hxk-2, Phosphotransferase in Caenorhabditis elegans

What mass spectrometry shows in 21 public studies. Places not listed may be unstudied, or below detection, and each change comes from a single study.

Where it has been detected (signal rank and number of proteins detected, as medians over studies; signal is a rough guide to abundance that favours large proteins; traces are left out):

- young adult — rank 1100 of 5200 (2 studies, 1000 to 1300)
- whole animal — rank 1300 of 5000 (3 studies, 1300 to 2200)
- whole body — rank 1500 of 5100 (4 studies, 1300 to 1900)
- dauer larva — rank 1200 of 3100 (1 study)
- whole organism — rank 1600 of 4500 (5 studies, 1100 to 2000)
- L4 larva — rank 1100 of 1700 (1 study)
- intestine — rank 1200 of 1800 (1 study)
- larva — rank 1800 of 3300 (1 study)

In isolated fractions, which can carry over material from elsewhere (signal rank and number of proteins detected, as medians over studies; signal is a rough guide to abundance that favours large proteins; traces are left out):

- whole animal, polysomes — rank 600 of 2900 (1 study)
- whole animal, insoluble fraction — rank 810 of 3900 (1 study)

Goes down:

- single whole adult Caenorhabditis elegans worms | adult day 10 vs adult day 5 | 1.7-fold (n=10)
- whole daf-2(e1370) mutant Caenorhabditis elegans larvae | L3 larvae (exiting dauer) vs dauer larvae | 3-fold (n=3)
- insoluble protein aggregates from Caenorhabditis elegans | day 6 vs day 0, wild type | 1.8-fold (n=3)
- soluble fraction of lysate from non-synchronized hsp-17 deletion Caenorhabditis elegans heated at 37 °C | added Sip1 vs no added chaperone | 3.2-fold (n=4)
- whole adult C. elegans worms | day 5 vs day 1 of adulthood, wild type | 2.6-fold (n=4)
- whole adult C. elegans worms | day 15 vs day 1 of adulthood, wild type | 2.2-fold (n=4)

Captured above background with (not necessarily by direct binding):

- antiserum co-immunoprecipitations from lysate of mixed-stage Caenorhabditis elegans worms | Sip1 pull-down vs pre-immune serum control, at 20 °C | 4.1-fold (n=3)
- antiserum co-immunoprecipitations from lysate of mixed-stage Caenorhabditis elegans worms | Hsp16.2 pull-down vs pre-immune serum control, at 20 °C | 5.3-fold (n=3)
- antiserum co-immunoprecipitations from lysate of mixed-stage Caenorhabditis elegans worms | Sip1 pull-down vs pre-immune serum control, at 37 °C | quantified only in Sip1 37 °C (n=3)
- antiserum co-immunoprecipitations from lysate of mixed-stage Caenorhabditis elegans worms | Hsp16.2 pull-down vs pre-immune serum control, at 37 °C | quantified only in Hsp16.2 37 °C (n=3)
- TurboID proximity-labelling pull-downs from adult Caenorhabditis elegans | TurboID::PRG-1 pull-down vs TurboID::PIE-1 3'UTR control | 4.1-fold (n=3)

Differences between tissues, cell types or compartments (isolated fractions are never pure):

- Caenorhabditis elegans | gonad vs intestine, tissue pooled from five worms | 8.6-fold lower (n=4)
- Caenorhabditis elegans | gonad vs intestine | 7.9-fold lower (n=3)